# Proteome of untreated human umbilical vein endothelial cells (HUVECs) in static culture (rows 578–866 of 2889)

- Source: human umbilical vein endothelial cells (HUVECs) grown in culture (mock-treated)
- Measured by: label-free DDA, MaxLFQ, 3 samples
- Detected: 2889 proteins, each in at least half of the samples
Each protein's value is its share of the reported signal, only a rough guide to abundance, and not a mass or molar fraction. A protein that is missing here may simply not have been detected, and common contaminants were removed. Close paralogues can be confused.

Electron transfer flavoprotein subunit alpha, mitochondrial (ETFA): 330 ppm; Pre-mRNA-processing factor 19 (PRPF19): 330 ppm; Ribose-phosphate pyrophosphokinase 1 (PRPS1): 330 ppm; KH domain-containing, RNA-binding, signal transduction-associated protein 1 (KHDRBS1): 320 ppm; GrpE protein homolog 1, mitochondrial (GRPEL1): 320 ppm; UDP-glucose 6-dehydrogenase (UGDH): 320 ppm; Caprin-1 (CAPRIN1): 320 ppm; cAMP-dependent protein kinase type I-alpha regulatory subunit (PRKAR1A): 320 ppm.
Coatomer subunit epsilon (COPE): 310 ppm; Small nuclear ribonucleoprotein Sm D1 (SNRPD1): 310 ppm; Aminopeptidase B (RNPEP): 310 ppm; ATP-dependent RNA helicase DDX19A (DDX19A): 310 ppm; N-alpha-acetyltransferase 15, NatA auxiliary subunit (NAA15): 310 ppm; Tyrosine-protein phosphatase non-receptor type 1 (PTPN1): 310 ppm; Myristoylated alanine-rich C-kinase substrate (MARCKS): 310 ppm; Splicing factor 3A subunit 3 (SF3A3): 310 ppm.
Spermidine synthase (SRM): 310 ppm; Peptidyl-prolyl cis-trans isomerase FKBP1A (FKBP1A): 310 ppm; 26S proteasome non-ATPase regulatory subunit 12 (PSMD12): 310 ppm; Small nuclear ribonucleoprotein Sm D3 (SNRPD3): 310 ppm; Glycogen phosphorylase, brain form (PYGB): 310 ppm; Hypoxanthine-guanine phosphoribosyltransferase (HPRT1): 310 ppm; Omega-amidase NIT2 (NIT2): 310 ppm; Serine/arginine-rich splicing factor 2 (SRSF2): 310 ppm.
26S proteasome non-ATPase regulatory subunit 6 (PSMD6): 310 ppm; Apoptosis inhibitor 5 (API5): 310 ppm; Ran-specific GTPase-activating protein (RANBP1): 300 ppm; Importin-7 (IPO7): 300 ppm; Rab GDP dissociation inhibitor alpha (GDI1): 300 ppm; Chromodomain-helicase-DNA-binding protein 4 (CHD4): 300 ppm; Ubiquitin carboxyl-terminal hydrolase 14 (USP14): 300 ppm; Pyruvate dehydrogenase E1 component subunit beta, mitochondrial (PDHB): 300 ppm.
Fatty acid-binding protein 5 (FABP5): 300 ppm; Translin (TSN): 300 ppm; UDP-N-acetylhexosamine pyrophosphorylase (UAP1): 300 ppm; Eukaryotic translation initiation factor 3 subunit M (EIF3M): 300 ppm; Large ribosomal subunit protein eL36 (RPL36): 300 ppm; Cytosolic acyl coenzyme A thioester hydrolase (ACOT7): 300 ppm; Peroxiredoxin-4 (PRDX4): 300 ppm; Succinyl-CoA:3-ketoacid coenzyme A transferase 1, mitochondrial (OXCT1): 300 ppm.
Acetyl-CoA acetyltransferase, mitochondrial (ACAT1): 300 ppm; Hippocalcin-like protein 1 (HPCAL1/HPCA): 300 ppm; Calpastatin (CAST): 300 ppm; Kinectin (KTN1): 300 ppm; Nuclear mitotic apparatus protein 1 (NUMA1): 300 ppm; Atlastin-3 (ATL3): 300 ppm; NAD(P) transhydrogenase, mitochondrial (NNT): 300 ppm; Regulator of nonsense transcripts 1 (UPF1): 300 ppm.
Leukotriene A-4 hydrolase (LTA4H): 290 ppm; Signal recognition particle 9 kDa protein (SRP9): 290 ppm; 26S proteasome regulatory subunit 4 (PSMC1): 290 ppm; Ubiquitin thioesterase OTUB1 (OTUB1): 290 ppm; Actin-related protein 2/3 complex subunit 4 (ARPC4): 290 ppm; V-type proton ATPase subunit B, brain isoform (ATP6V1B2): 290 ppm; Splicing factor 3B subunit 2 (SF3B2): 290 ppm; Lysine--tRNA ligase (KARS1): 290 ppm.
Band 4.1-like protein 2 (EPB41L2): 290 ppm; Aconitate hydratase, mitochondrial (ACO2): 290 ppm; RNA-binding protein 3 (RBM3): 290 ppm; Tropomyosin alpha-3 chain (TPM3): 290 ppm; Dynamin-2 (DNM2): 290 ppm; Insulin-like growth factor 2 mRNA-binding protein 3 (IGF2BP3): 290 ppm; Cathepsin B (CTSB): 290 ppm; Histone H3-7 (H3-7): 290 ppm.
Pyrroline-5-carboxylate reductase 2 (PYCR2): 290 ppm; Serine/arginine-rich splicing factor 6 (SRSF6): 290 ppm; UV excision repair protein RAD23 homolog B (RAD23B): 280 ppm; Far upstream element-binding protein 1 (FUBP1): 280 ppm; RNA-binding protein 39 (RBM39): 280 ppm; ATPase GET3 (GET3): 280 ppm; Signal recognition particle receptor subunit alpha (SRPRA): 280 ppm; Eukaryotic translation initiation factor 3 subunit D (EIF3D): 280 ppm.
Protein SEC13 homolog (SEC13): 280 ppm; Eukaryotic translation initiation factor 5B (EIF5B): 280 ppm; Protein mago nashi homolog (MAGOH): 280 ppm; Small ribosomal subunit protein eS26 (RPS26/RPS26P11): 280 ppm; Xaa-Pro dipeptidase (PEPD): 280 ppm; Prefoldin subunit 2 (PFDN2): 280 ppm; E3 ubiquitin-protein ligase UBR4 (UBR4): 280 ppm; Cold shock domain-containing protein E1 (CSDE1): 280 ppm.
FACT complex subunit SSRP1 (SSRP1): 280 ppm; 26S proteasome non-ATPase regulatory subunit 7 (PSMD7): 280 ppm; S-adenosylmethionine synthase isoform type-2 (MAT2A): 270 ppm; Large ribosomal subunit protein eL38 (RPL38): 270 ppm; Enoyl-CoA hydratase, mitochondrial (ECHS1): 270 ppm; TAR DNA-binding protein 43 (TARDBP): 270 ppm; Pyruvate dehydrogenase E1 component subunit alpha, somatic form, mitochondrial (PDHA1): 270 ppm; Importin subunit alpha-1 (KPNA2): 270 ppm.
Basigin (BSG): 270 ppm; Tumor protein D54 (TPD52L2): 270 ppm; Serine/arginine repetitive matrix protein 2 (SRRM2): 270 ppm; Histone H3.3 (H3-3A): 270 ppm, found in 2 of 3; EH domain-containing protein 1 (EHD1): 270 ppm; Caveolae-associated protein 1 (CAVIN1): 270 ppm; Cell division control protein 42 homolog (CDC42): 270 ppm; Importin subunit alpha-5 (KPNA1): 270 ppm.
Small nuclear ribonucleoprotein Sm D2 (SNRPD2): 260 ppm; Radixin (RDX): 260 ppm; Delta(3,5)-Delta(2,4)-dienoyl-CoA isomerase, mitochondrial (ECH1): 260 ppm; Small ubiquitin-related modifier 2 (SUMO2): 260 ppm; Proteasome adapter and scaffold protein ECM29 (ECPAS): 260 ppm; Polyadenylate-binding protein 4 (PABPC4): 260 ppm; Peptidyl-prolyl cis-trans isomerase FKBP3 (FKBP3): 260 ppm; 4-trimethylaminobutyraldehyde dehydrogenase (ALDH9A1): 260 ppm.
Signal recognition particle subunit SRP68 (SRP68): 260 ppm; Large ribosomal subunit protein uL29 (RPL35): 260 ppm; Prefoldin subunit 3 (VBP1): 260 ppm; Beta-2-microglobulin (B2M): 260 ppm; BAG family molecular chaperone regulator 2 (BAG2): 260 ppm; Endoplasmic reticulum resident protein 44 (ERP44): 260 ppm; Annexin A7 (ANXA7): 260 ppm; N-acetylglucosamine-6-sulfatase (GNS): 260 ppm.
Eukaryotic translation initiation factor 3 subunit L (EIF3L): 260 ppm; Proteasome subunit beta type-4 (PSMB4): 250 ppm; Twinfilin-1 (TWF1): 250 ppm; RNA-splicing ligase RtcB homolog (RTCB): 250 ppm; Heterogeneous nuclear ribonucleoprotein H3 (HNRNPH3): 250 ppm; Destrin (DSTN): 250 ppm; Adenylosuccinate synthetase isozyme 2 (ADSS2): 250 ppm; Dipeptidyl peptidase 3 (DPP3): 250 ppm.
UDP-glucose 4-epimerase (GALE): 250 ppm; Actin-related protein 2/3 complex subunit 3 (ARPC3): 250 ppm; Succinate dehydrogenase [ubiquinone] iron-sulfur subunit, mitochondrial (SDHB): 250 ppm; RNA-binding protein 14 (RBM14): 250 ppm; Sterol carrier protein 2 (SCP2): 250 ppm; S-phase kinase-associated protein 1 (SKP1): 250 ppm; Hsc70-interacting protein (ST13/ST13P4/ST13P5): 250 ppm; Cytosolic non-specific dipeptidase (CNDP2): 250 ppm.
Cytochrome b5 type B (CYB5B): 250 ppm; B-cell receptor-associated protein 31 (BCAP31): 240 ppm; Synaptic vesicle membrane protein VAT-1 homolog (VAT1): 240 ppm; Electron transfer flavoprotein subunit beta (ETFB): 240 ppm; Adenine phosphoribosyltransferase (APRT): 240 ppm; Eukaryotic translation initiation factor 2A (EIF2A): 240 ppm; Phosphoacetylglucosamine mutase (PGM3): 240 ppm; Elongin-B (ELOB): 240 ppm.
Phenylalanine--tRNA ligase alpha subunit (FARSA): 240 ppm; Transmembrane emp24 domain-containing protein 10 (TMED10): 240 ppm; RNA-binding protein 25 (RBM25): 240 ppm; Protein phosphatase 1G (PPM1G): 240 ppm; LIM and SH3 domain protein 1 (LASP1): 240 ppm; Splicing factor U2AF 35 kDa subunit (U2AF1): 240 ppm; Mesencephalic astrocyte-derived neurotrophic factor (MANF): 240 ppm; Reticulon-4 (RTN4): 240 ppm.
Gamma-enolase (ENO2): 240 ppm; Mitochondrial import inner membrane translocase subunit TIM44 (TIMM44): 240 ppm; RNA cytidine acetyltransferase (NAT10): 240 ppm; ERO1-like protein alpha (ERO1A): 240 ppm; Malignant T-cell-amplified sequence 1 (MCTS1/MCTS2): 240 ppm; DNA repair nuclease/redox regulator APEX1 (APEX1): 240 ppm; Ribosome maturation protein SBDS (SBDS): 240 ppm; Signal transducer and activator of transcription 1-alpha/beta (STAT1): 240 ppm.
Myotrophin (MTPN): 240 ppm; Glutathione S-transferase Mu 1 (GSTM1/GSTM4): 240 ppm; Neutral cholesterol ester hydrolase 1 (NCEH1): 240 ppm; RNA-binding protein 8A (RBM8A): 240 ppm; Ubiquitin carboxyl-terminal hydrolase 7 (USP7): 230 ppm; E3 ubiquitin-protein ligase HUWE1 (HUWE1): 230 ppm; Eukaryotic translation initiation factor 4 gamma 2 (EIF4G2): 230 ppm; Structural maintenance of chromosomes protein 2 (SMC2): 230 ppm.
Replication protein A 70 kDa DNA-binding subunit (RPA1): 230 ppm; Histone-binding protein RBBP4 (RBBP4): 230 ppm; Hydroxyacyl-coenzyme A dehydrogenase, mitochondrial (HADH): 230 ppm; Eukaryotic translation initiation factor 3 subunit G (EIF3G): 230 ppm; EH domain-containing protein 4 (EHD4): 230 ppm; Eukaryotic translation initiation factor 5 (EIF5): 230 ppm; ATP synthase peripheral stalk subunit OSCP, mitochondrial (ATP5PO): 230 ppm; Mitochondrial adenyl nucleotide antiporter SLC25A24 (SLC25A24): 230 ppm.
Transcription factor BTF3 (BTF3): 230 ppm; Sideroflexin-1 (SFXN1): 230 ppm; Structural maintenance of chromosomes protein 3 (SMC3): 230 ppm; Actin-like protein 6A (ACTL6A): 230 ppm; Asparagine--tRNA ligase, cytoplasmic (NARS1): 230 ppm; ATP synthase F(1) complex subunit gamma, mitochondrial (ATP5F1C): 230 ppm; U1 small nuclear ribonucleoprotein 70 kDa (SNRNP70): 230 ppm; CTP synthase 1 (CTPS1): 230 ppm.
Thymidylate kinase (DTYMK): 230 ppm; Glutaminase kidney isoform, mitochondrial (GLS): 230 ppm; 26S proteasome non-ATPase regulatory subunit 5 (PSMD5): 230 ppm; Histone H2A type 1-A (H2AC1/H2AX): 220 ppm; Platelet-activating factor acetylhydrolase IB subunit alpha2 (PAFAH1B2): 220 ppm; Tubulin alpha-1A chain (TUBA1A/TUBA3D/TUBA3C): 220 ppm; Cyclin-dependent kinase 1 (CDK1): 220 ppm; Glutamine--tRNA ligase (QARS1): 220 ppm.
Protein VAC14 homolog (VAC14): 220 ppm; Heterogeneous nuclear ribonucleoprotein A0 (HNRNPA0): 220 ppm; Profilin-2 (PFN2): 220 ppm; CD59 glycoprotein (CD59): 220 ppm; U6 snRNA-associated Sm-like protein LSm2 (LSM2): 220 ppm; Large ribosomal subunit protein eL34 (RPL34): 220 ppm; Glyoxalase domain-containing protein 4 (GLOD4): 220 ppm; Dynactin subunit 2 (DCTN2): 220 ppm.
Surfeit locus protein 4 (SURF4): 220 ppm; Bifunctional 3'-phosphoadenosine 5'-phosphosulfate synthase 2 (PAPSS2): 220 ppm; 26S proteasome non-ATPase regulatory subunit 14 (PSMD14): 220 ppm; RNA cytosine C(5)-methyltransferase NSUN2 (NSUN2): 220 ppm; Acidic leucine-rich nuclear phosphoprotein 32 family member E (ANP32E): 220 ppm; Peptidyl-prolyl cis-trans isomerase F, mitochondrial (PPIF): 220 ppm; Ras-related protein Rab-14 (RAB14): 220 ppm; Dihydrolipoyl dehydrogenase, mitochondrial (DLD): 220 ppm.
Transformer-2 protein homolog beta (TRA2B): 220 ppm; Signal recognition particle subunit SRP72 (SRP72): 220 ppm; Proteasome subunit beta type-2 (PSMB2): 220 ppm; Chromobox protein homolog 1 (CBX1): 220 ppm; 28S rRNA (cytosine(4447)-C(5))-methyltransferase (NOP2): 220 ppm; BOS complex subunit NOMO2 (NOMO2/NOMO3): 210 ppm; Splicing factor 3A subunit 1 (SF3A1): 210 ppm; Lysosome-associated membrane glycoprotein 2 (LAMP2): 210 ppm.
RNA transcription, translation and transport factor protein (RTRAF): 210 ppm; Cytochrome c oxidase subunit 5A, mitochondrial (COX5A): 210 ppm; Ubiquitin-associated protein 2-like (UBAP2L): 210 ppm; Small nuclear ribonucleoprotein-associated protein N (SNRPN/SNRPB): 210 ppm; Signal recognition particle subunit SRP54 (SRP54): 210 ppm; EF-hand domain-containing protein D2 (EFHD2): 210 ppm; Dynactin subunit 1 (DCTN1): 210 ppm; Serine/threonine-protein phosphatase PP1-alpha catalytic subunit (PPP1CA): 210 ppm.
Thyroid hormone receptor-associated protein 3 (THRAP3): 210 ppm; NADPH--cytochrome P450 reductase (POR): 210 ppm; Eukaryotic translation initiation factor 6 (EIF6): 210 ppm; SUMO-activating enzyme subunit 1 (SAE1): 210 ppm; SAP domain-containing ribonucleoprotein (SARNP): 210 ppm; HEAT repeat-containing protein 1 (HEATR1): 210 ppm; Myeloid-derived growth factor (MYDGF): 210 ppm; Elongin-C (ELOC): 210 ppm.
Very-long-chain enoyl-CoA reductase (TECR): 210 ppm; Acidic leucine-rich nuclear phosphoprotein 32 family member A (ANP32A): 210 ppm; Small ribosomal subunit protein uS14 (RPS29): 200 ppm; PRA1 family protein 3 (ARL6IP5): 200 ppm; Ran GTPase-activating protein 1 (RANGAP1): 200 ppm; Exportin-T (XPOT): 200 ppm; Dihydrolipoyllysine-residue succinyltransferase component of 2-oxoglutarate dehydrogenase complex, mitochondrial (DLST): 200 ppm; Sorting nexin-2 (SNX2): 200 ppm.
Dual specificity mitogen-activated protein kinase kinase 2 (MAP2K2): 200 ppm; Protein CutA (CUTA): 200 ppm; Mitochondrial proton/calcium exchanger protein (LETM1): 200 ppm; Branched-chain-amino-acid aminotransferase, cytosolic (BCAT1): 200 ppm; Eukaryotic translation initiation factor 1 (EIF1): 200 ppm; Clathrin light chain A (CLTA): 200 ppm; NPC intracellular cholesterol transporter 2 (NPC2): 200 ppm; Translocon-associated protein subunit delta (SSR4): 200 ppm.
Calponin-2 (CNN2): 200 ppm; Ubiquitin-like modifier-activating enzyme 6 (UBA6): 200 ppm; Nucleolar and coiled-body phosphoprotein 1 (NOLC1): 200 ppm; Copper transport protein ATOX1 (ATOX1): 200 ppm; Twinfilin-2 (TWF2): 200 ppm; S-formylglutathione hydrolase (ESD): 200 ppm; ATP-dependent 6-phosphofructokinase, muscle type (PFKM): 200 ppm; Prolyl 3-hydroxylase 1 (P3H1): 200 ppm.
Dystonin (DST): 200 ppm; Protein RCC2 (RCC2): 200 ppm; ATP-binding cassette sub-family F member 1 (ABCF1): 200 ppm; DnaJ homolog subfamily A member 2 (DNAJA2): 200 ppm; Protein NOXP20 (FAM114A1): 200 ppm; Phosphopentomutase (PGM2): 200 ppm; BolA-like protein 2 (BOLA2): 200 ppm; ADP-sugar pyrophosphatase (NUDT5): 200 ppm.
Eukaryotic initiation factor 4A-II (EIF4A2): 200 ppm; Catenin delta-1 (CTNND1): 200 ppm; Double-stranded RNA-specific adenosine deaminase (ADAR): 200 ppm; Uridine 5'-monophosphate synthase (UMPS): 200 ppm; Pyridoxal kinase (PDXK): 200 ppm; Protein O-GlcNAcase (OGA): 190 ppm; Tubulin beta-3 chain (TUBB3): 190 ppm; Proteasome subunit beta type-5 (PSMB5): 190 ppm.
DnaJ homolog subfamily A member 1 (DNAJA1): 190 ppm; Nucleosome assembly protein 1-like 4 (NAP1L4): 190 ppm; DnaJ homolog subfamily C member 8 (DNAJC8): 190 ppm; Guanine nucleotide-binding protein G(I)/G(S)/G(T) subunit beta-1 (GNB1): 190 ppm; Cytochrome c1, heme protein, mitochondrial (CYC1): 190 ppm; NHP2-like protein 1 (SNU13): 190 ppm; Heat shock 70 kDa protein 4L (HSPA4L): 190 ppm; Methionine aminopeptidase 2 (METAP2): 190 ppm.
Peroxisomal multifunctional enzyme type 2 (HSD17B4): 190 ppm; Large ribosomal subunit protein eL29 (RPL29): 190 ppm; CAP-Gly domain-containing linker protein 1 (CLIP1): 190 ppm; E3 SUMO-protein ligase RanBP2 (RANBP2): 190 ppm; Aminoacyl tRNA synthase complex-interacting multifunctional protein 1 (AIMP1): 190 ppm; Mitotic checkpoint protein BUB3 (BUB3): 190 ppm; Rho GTPase-activating protein 1 (ARHGAP1): 190 ppm; Very-long-chain 3-oxoacyl-CoA reductase (HSD17B12): 190 ppm.
Prefoldin subunit 1 (PFDN1): 190 ppm; 26S proteasome non-ATPase regulatory subunit 8 (PSMD8): 190 ppm; Mitochondrial import receptor subunit TOM70 (TOMM70): 180 ppm; Proteasome subunit beta type-7 (PSMB7): 180 ppm; Costars family protein ABRACL (ABRACL): 180 ppm; Structural maintenance of chromosomes protein 1A (SMC1A): 180 ppm; Cleavage and polyadenylation specificity factor subunit 5 (NUDT21): 180 ppm; Protein diaphanous homolog 1 (DIAPH1): 180 ppm.
UTP--glucose-1-phosphate uridylyltransferase (UGP2): 180 ppm.